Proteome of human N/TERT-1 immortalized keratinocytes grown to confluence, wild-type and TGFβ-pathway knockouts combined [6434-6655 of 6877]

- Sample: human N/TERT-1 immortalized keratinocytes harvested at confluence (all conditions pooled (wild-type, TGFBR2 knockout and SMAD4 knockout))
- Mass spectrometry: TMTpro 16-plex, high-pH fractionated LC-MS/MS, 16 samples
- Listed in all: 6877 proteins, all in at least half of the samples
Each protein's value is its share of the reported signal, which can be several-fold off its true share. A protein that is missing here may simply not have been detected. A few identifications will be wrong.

6434. CDCA3 (Cell division cycle-associated protein 3) [0.93 ppm]
6435. FAM234B (Protein FAM234B) [0.92 ppm]
6436. UBE2O ((E3-independent) E2 ubiquitin-conjugating enzyme) [0.92 ppm]
6437. LY6K (Lymphocyte antigen 6K) [0.92 ppm]
6438. USP16 (Ubiquitin carboxyl-terminal hydrolase 16) [0.92 ppm]
6439. PAK1 (Serine/threonine-protein kinase PAK 1) [0.92 ppm]
6440. HAUS5 (HAUS augmin-like complex subunit 5) [0.92 ppm]
6441. SLC25A36 (Solute carrier family 25 member 36) [0.92 ppm]
6442. SAMD9L (Sterile alpha motif domain-containing protein 9-like) [0.92 ppm]
6443. TMEM50A (Transmembrane protein 50A) [0.91 ppm]
6444. TRAF2 (TNF receptor-associated factor 2) [0.91 ppm]
6445. MMP24OS (Protein MMP24OS) [0.91 ppm]
6446. ZBTB44 (Zinc finger and BTB domain-containing protein 44) [0.91 ppm]
6447. NEK9 (Serine/threonine-protein kinase Nek9) [0.91 ppm]
6448. CHMP7 (Charged multivesicular body protein 7) [0.91 ppm]
6449. CASKIN2 (Caskin-2) [0.91 ppm]
6450. WNT7A (Protein Wnt-7a) [0.9 ppm]
6451. COMMD6 (COMM domain-containing protein 6) [0.9 ppm]
6452. AARSD1 (Alanyl-tRNA editing protein Aarsd1) [0.9 ppm]
6453. USP4 (Ubiquitin carboxyl-terminal hydrolase 4) [0.9 ppm]
6454. ARL3 (ADP-ribosylation factor-like protein 3) [0.9 ppm]
6455. ARNT (Aryl hydrocarbon receptor nuclear translocator) [0.9 ppm]
6456. ZNF780A (Zinc finger protein 780A) [0.89 ppm]
6457. PITPNM2 (Membrane-associated phosphatidylinositol transfer protein 2) [0.89 ppm]
6458. ARAP3 (Arf-GAP with Rho-GAP domain, ANK repeat and PH domain-containing protein 3) [0.89 ppm]
6459. PARP2 (Poly [ADP-ribose] polymerase 2) [0.89 ppm]
6460. TMEM63C (Osmosensitive cation channel TMEM63C) [0.88 ppm]
6461. COQ4 (Ubiquinone biosynthesis protein COQ4 homolog, mitochondrial) [0.88 ppm]
6462. SAV1 (Protein salvador homolog 1) [0.88 ppm]
6463. WDR24 (GATOR2 complex protein WDR24) [0.88 ppm]
6464. MANEAL (Glycoprotein endo-alpha-1,2-mannosidase-like protein) [0.88 ppm]
6465. CIP2A (Protein CIP2A) [0.87 ppm]
6466. PAQR7 (Membrane progestin receptor alpha) [0.87 ppm]
6467. CCND1 (G1/S-specific cyclin-D1) [0.86 ppm]
6468. NECTIN3 (Nectin-3) [0.86 ppm]
6469. NUBP2 (Cytosolic Fe-S cluster assembly factor NUBP2) [0.86 ppm]
6470. MAP3K11 (Mitogen-activated protein kinase kinase kinase 11) [0.86 ppm]
6471. ZNF805 (Zinc finger protein 805) [0.86 ppm]
6472. ABHD14B (Putative protein-lysine deacylase ABHD14B) [0.86 ppm]
6473. MFSD4B (Sodium-dependent glucose transporter 1) [0.86 ppm]
6474. SH3D19 (SH3 domain-containing protein 19) [0.86 ppm]
6475. USP11 (Ubiquitin carboxyl-terminal hydrolase 11) [0.85 ppm]
6476. DAP (Death-associated protein 1) [0.85 ppm]
6477. DEAF1 (Deformed epidermal autoregulatory factor 1 homolog) [0.85 ppm]
6478. PROSER2 (Proline and serine-rich protein 2) [0.85 ppm]
6479. CSNK1G2 (Casein kinase I isoform gamma-2) [0.85 ppm]
6480. ZNF3 (Zinc finger protein 3) [0.84 ppm]
6481. GMCL1 (Germ cell-less protein-like 1) [0.84 ppm]
6482. SLC25A28 (Mitoferrin-2) [0.84 ppm]
6483. METAP1D (Methionine aminopeptidase 1D, mitochondrial) [0.84 ppm]
6484. KLRG2 (Killer cell lectin-like receptor subfamily G member 2) [0.84 ppm]
6485. TTC39C (Tetratricopeptide repeat protein 39C) [0.83 ppm]
6486. IRGQ (Immunity-related GTPase family Q protein) [0.83 ppm]
6487. MTR (Methionine synthase) [0.83 ppm]
6488. ELK3 (ETS domain-containing protein Elk-3) [0.82 ppm]
6489. SLX4 (Structure-specific endonuclease subunit SLX4) [0.82 ppm]
6490. KCNK1 (Potassium channel subfamily K member 1) [0.82 ppm]
6491. SEMA3A (Semaphorin-3A) [0.82 ppm]
6492. ETNK1 (Ethanolamine kinase 1) [0.82 ppm]
6493. ADRB2 (Beta-2 adrenergic receptor) [0.81 ppm]
6494. NCOA6 (Nuclear receptor coactivator 6) [0.81 ppm]
6495. TACC2 (Transforming acidic coiled-coil-containing protein 2) [0.81 ppm]
6496. CBX6 (Chromobox protein homolog 6) [0.81 ppm]
6497. UVSSA (UV-stimulated scaffold protein A) [0.81 ppm]
6498. SSBP3 (Single-stranded DNA-binding protein 3) [0.8 ppm]
6499. ACAP2 (Arf-GAP with coiled-coil, ANK repeat and PH domain-containing protein 2) [0.8 ppm]
6500. DKK1 (Dickkopf-related protein 1) [0.8 ppm]
6501. ZC3H3 (Zinc finger CCCH domain-containing protein 3) [0.8 ppm]
6502. PRPF18 (Pre-mRNA-splicing factor 18) [0.8 ppm]
6503. ATP2A3 (Sarcoplasmic/endoplasmic reticulum calcium ATPase 3) [0.8 ppm]
6504. PGAP2 (Acyltransferase PGAP2) [0.79 ppm]
6505. PWWP2B (PWWP domain-containing protein 2B) [0.79 ppm]
6506. SEC14L1 (SEC14-like protein 1) [0.78 ppm]
6507. ATG16L1 (Autophagy-related protein 16-1) [0.78 ppm]
6508. SLC29A2 (Equilibrative nucleoside transporter 2) [0.78 ppm]
6509. DPP4 (Dipeptidyl peptidase 4) [0.78 ppm]
6510. BAG4 (BAG family molecular chaperone regulator 4) [0.78 ppm]
6511. GLMP (Glycosylated lysosomal membrane protein) [0.77 ppm]
6512. SEPTIN5 (Septin-5) [0.76 ppm]
6513. IFNGR2 (Interferon gamma receptor 2) [0.76 ppm]
6514. CMBL (Carboxymethylenebutenolidase homolog) [0.76 ppm]
6515. ADCY7 (Adenylate cyclase type 7) [0.76 ppm]
6516. ZNF581 (Zinc finger protein 581) [0.76 ppm]
6517. LRP4 (Low-density lipoprotein receptor-related protein 4) [0.75 ppm]
6518. KMT2E (Inactive histone-lysine N-methyltransferase 2E) [0.75 ppm]
6519. POLD4 (DNA polymerase delta subunit 4) [0.75 ppm]
6520. VANGL2 (Vang-like protein 2) [0.75 ppm]
6521. ERBB3 (Receptor tyrosine-protein kinase erbB-3) [0.75 ppm]
6522. PIP4K2B (Phosphatidylinositol 5-phosphate 4-kinase type-2 beta) [0.75 ppm]
6523. ATP2B3 (Plasma membrane calcium-transporting ATPase 3) [0.75 ppm]
6524. GABPA (GA-binding protein alpha chain) [0.74 ppm]
6525. TMPRSS4 (Transmembrane protease serine 4) [0.74 ppm]
6526. RIOK3 (Serine/threonine-protein kinase RIO3) [0.74 ppm]
6527. LIN9 (Protein lin-9 homolog) [0.74 ppm]
6528. ZBTB17 (Zinc finger and BTB domain-containing protein 17) [0.74 ppm]
6529. LIMD2 (LIM domain-containing protein 2) [0.73 ppm]
6530. CAB39L (Calcium-binding protein 39-like) [0.73 ppm]
6531. MROH1 (Maestro heat-like repeat-containing protein family member 1) [0.73 ppm]
6532. PPP2R5B (Serine/threonine-protein phosphatase 2A 56 kDa regulatory subunit beta isoform) [0.73 ppm]
6533. ARK2N (Protein ARK2N) [0.73 ppm]
6534. TNK1 (Non-receptor tyrosine-protein kinase TNK1) [0.72 ppm]
6535. PMM2 (Phosphomannomutase 2) [0.72 ppm]
6536. UBE2V2 (Ubiquitin-conjugating enzyme E2 variant 2) [0.72 ppm]
6537. RASA1 (Ras GTPase-activating protein 1) [0.72 ppm]
6538. PDRG1 (p53 and DNA damage-regulated protein 1) [0.72 ppm]
6539. SLC35A5 (UDP-sugar transporter protein SLC35A5) [0.71 ppm]
6540. TET2 (Methylcytosine dioxygenase TET2) [0.71 ppm]
6541. ACVR2A (Activin receptor type-2A) [0.71 ppm]
6542. POLE4 (DNA polymerase epsilon subunit 4) [0.71 ppm]
6543. DIS3L (DIS3-like exonuclease 1) [0.7 ppm]
6544. PIKFYVE (1-phosphatidylinositol 3-phosphate 5-kinase) [0.7 ppm]
6545. PSMD10 (26S proteasome non-ATPase regulatory subunit 10) [0.7 ppm]
6546. RILPL1 (RILP-like protein 1) [0.7 ppm]
6547. MAP2K3 (Dual specificity mitogen-activated protein kinase kinase 3) [0.7 ppm]
6548. BID (BH3-interacting domain death agonist) [0.7 ppm]
6549. ZNF816 (Zinc finger protein 816) [0.7 ppm]
6550. NIN (Ninein) [0.69 ppm]
6551. AKR7L (Aflatoxin B1 aldehyde reductase member 4) [0.69 ppm]
6552. CCDC85B (Coiled-coil domain-containing protein 85B) [0.68 ppm]
6553. KCMF1 (E3 ubiquitin-protein ligase KCMF1) [0.68 ppm]
6554. ZKSCAN4 (Zinc finger protein with KRAB and SCAN domains 4) [0.68 ppm]
6555. SGO2 (Shugoshin 2) [0.68 ppm]
6556. AFF1 (AF4/FMR2 family member 1) [0.68 ppm]
6557. CEACAM5 (Cell adhesion molecule CEACAM5) [0.67 ppm]
6558. RAB9B (Ras-related protein Rab-9B) [0.67 ppm]
6559. DVL2 (Segment polarity protein dishevelled homolog DVL-2) [0.67 ppm]
6560. DRAM2 (DNA damage-regulated autophagy modulator protein 2) [0.67 ppm]
6561. KIAA0753 (Protein moonraker) [0.67 ppm]
6562. CPQ (Carboxypeptidase Q) [0.67 ppm]
6563. TAB1 (TGF-beta-activated kinase 1 and MAP3K7-binding protein 1) [0.66 ppm]
6564. CKAP2L (Cytoskeleton-associated protein 2-like) [0.66 ppm]
6565. CEP89 (Centrosomal protein of 89 kDa) [0.66 ppm]
6566. CORO6 (Coronin-6) [0.66 ppm]
6567. KIF18B (Kinesin-like protein KIF18B) [0.65 ppm]
6568. GAL3ST4 (Galactose-3-O-sulfotransferase 4) [0.65 ppm]
6569. HS6ST1 (Heparan-sulfate 6-O-sulfotransferase 1) [0.65 ppm]
6570. KIF11 (Kinesin-like protein KIF11) [0.65 ppm]
6571. CLEC16A (Protein CLEC16A) [0.65 ppm]
6572. ZNF813 (Zinc finger protein 813) [0.65 ppm]
6573. ZNF22 (Zinc finger protein 22) [0.64 ppm]
6574. ICE2 (Little elongation complex subunit 2) [0.64 ppm]
6575. ABCA5 (Cholesterol transporter ABCA5) [0.64 ppm]
6576. RNF113A (E3 ubiquitin-protein ligase RNF113A) [0.64 ppm]
6577. ANKRD35 (Ankyrin repeat domain-containing protein 35) [0.64 ppm]
6578. TKFC (Triokinase/FMN cyclase) [0.64 ppm]
6579. ZHX2 (Zinc fingers and homeoboxes protein 2) [0.64 ppm]
6580. SBF2 (Myotubularin-related protein 13) [0.64 ppm]
6581. FAM110C (Protein FAM110C) [0.63 ppm]
6582. TMEM242 (Transmembrane protein 242) [0.63 ppm]
6583. ANAPC16 (Anaphase-promoting complex subunit 16) [0.63 ppm]
6584. ZFP62 (Zinc finger protein 62 homolog) [0.63 ppm]
6585. MORC4 (MORC family CW-type zinc finger protein 4) [0.63 ppm]
6586. ARSI (Arylsulfatase I) [0.63 ppm]
6587. TTI2 (TELO2-interacting protein 2) [0.62 ppm]
6588. CDC42EP4 (Cdc42 effector protein 4) [0.62 ppm]
6589. PSEN2 (Presenilin-2) [0.62 ppm]
6590. HLTF (Helicase-like transcription factor) [0.62 ppm]
6591. SLC25A23 (Mitochondrial adenyl nucleotide antiporter SLC25A23) [0.62 ppm]
6592. PTPN18 (Tyrosine-protein phosphatase non-receptor type 18) [0.62 ppm]
6593. DIS3L2 (DIS3-like exonuclease 2) [0.61 ppm]
6594. C6orf136 (Uncharacterized protein C6orf136) [0.61 ppm]
6595. HAUS3 (HAUS augmin-like complex subunit 3) [0.61 ppm]
6596. SRGAP3 (SLIT-ROBO Rho GTPase-activating protein 3) [0.61 ppm]
6597. NRIP1 (Nuclear receptor-interacting protein 1) [0.61 ppm]
6598. ZNF827 (Zinc finger protein 827) [0.61 ppm]
6599. PHF11 (PHD finger protein 11) [0.61 ppm]
6600. ASH1L (Histone-lysine N-methyltransferase ASH1L) [0.61 ppm]
6601. MID1 (E3 ubiquitin-protein ligase Midline-1) [0.6 ppm]
6602. BIN1 (Myc box-dependent-interacting protein 1) [0.6 ppm]
6603. TSC1 (Hamartin) [0.59 ppm]
6604. SEMA7A (Semaphorin-7A) [0.59 ppm]
6605. C2orf69 (Mitochondrial protein C2orf69) [0.59 ppm]
6606. ANGEL1 (Protein angel homolog 1) [0.59 ppm]
6607. TUFT1 (Tuftelin) [0.59 ppm]
6608. RC3H2 (Roquin-2) [0.59 ppm]
6609. PM20D2 (Xaa-Arg dipeptidase) [0.59 ppm]
6610. ARPP19 (cAMP-regulated phosphoprotein 19) [0.59 ppm]
6611. PTK6 (Protein-tyrosine kinase 6) [0.58 ppm]
6612. HEATR6 (HEAT repeat-containing protein 6) [0.58 ppm]
6613. ZNF397 (Zinc finger protein 397) [0.58 ppm]
6614. MSTO1 (Protein misato homolog 1) [0.57 ppm]
6615. CDCA7L (Cell division cycle-associated 7-like protein) [0.57 ppm]
6616. DAPP1 (Dual adapter for phosphotyrosine and 3-phosphotyrosine and 3-phosphoinositide) [0.57 ppm]
6617. CYP4F3 (Cytochrome P450 4F3) [0.56 ppm]
6618. BARD1 (BRCA1-associated RING domain protein 1) [0.56 ppm]
6619. RGS19 (Regulator of G-protein signaling 19) [0.56 ppm]
6620. BCL11A (BCL11 transcription factor A) [0.56 ppm]
6621. ZFP90 (Zinc finger protein 90 homolog) [0.56 ppm]
6622. COQ7 (NADPH-dependent 3-demethoxyubiquinone 3-hydroxylase, mitochondrial) [0.56 ppm]
6623. RHOQ (Rho-related GTP-binding protein RhoQ) [0.56 ppm]
6624. DFFA (DNA fragmentation factor subunit alpha) [0.56 ppm]
6625. ZNF274 (Neurotrophin receptor-interacting factor homolog) [0.55 ppm]
6626. Q6ZSR9 (Uncharacterized protein FLJ45252) [0.55 ppm]
6627. SLC12A7 (Solute carrier family 12 member 7) [0.55 ppm]
6628. RELCH (RAB11-binding protein RELCH) [0.54 ppm]
6629. SEMA4F (Semaphorin-4F) [0.54 ppm]
6630. RBM41 (RNA-binding protein 41) [0.54 ppm]
6631. NUDCD3 (NudC domain-containing protein 3) [0.54 ppm]
6632. EVI5 (Ecotropic viral integration site 5 protein homolog) [0.54 ppm]
6633. NT5C2 (Cytosolic purine 5'-nucleotidase) [0.53 ppm]
6634. PER1 (Period circadian protein homolog 1) [0.53 ppm]
6635. MARVELD3 (MARVEL domain-containing protein 3) [0.53 ppm]
6636. BRPF3 (Bromodomain and PHD finger-containing protein 3) [0.53 ppm]
6637. MGMT (Methylated-DNA--protein-cysteine methyltransferase) [0.53 ppm]
6638. CENPA (Histone H3-like centromeric protein A) [0.53 ppm]
6639. ARAF (Serine/threonine-protein kinase A-Raf) [0.52 ppm]
6640. SETD1B (Histone-lysine N-methyltransferase SETD1B) [0.52 ppm]
6641. ZNF142 (Zinc finger protein 142) [0.52 ppm]
6642. GIGYF1 (GRB10-interacting GYF protein 1) [0.52 ppm]
6643. DCP2 (m7GpppN-mRNA hydrolase) [0.52 ppm]
6644. S1PR5 (Sphingosine 1-phosphate receptor 5) [0.51 ppm]
6645. HNRNPA1L2 (Heterogeneous nuclear ribonucleoprotein A1-like 2) [0.51 ppm]
6646. ANO8 (Anoctamin-8) [0.51 ppm]
6647. ACTR1B (Beta-centractin) [0.51 ppm]
6648. ZNF248 (Zinc finger protein 248) [0.51 ppm]
6649. RNF126 (E3 ubiquitin-protein ligase RNF126) [0.51 ppm]
6650. KIF2C (Kinesin-like protein KIF2C) [0.51 ppm]
6651. KANK2 (KN motif and ankyrin repeat domain-containing protein 2) [0.5 ppm]
6652. ZC3H11B (Zinc finger CCCH domain-containing protein 11B) [0.5 ppm]
6653. USP8 (Ubiquitin carboxyl-terminal hydrolase 8) [0.5 ppm]
6654. ZNF197 (Zinc finger protein 197) [0.5 ppm]
6655. MMS22L (Protein MMS22-like) [0.49 ppm]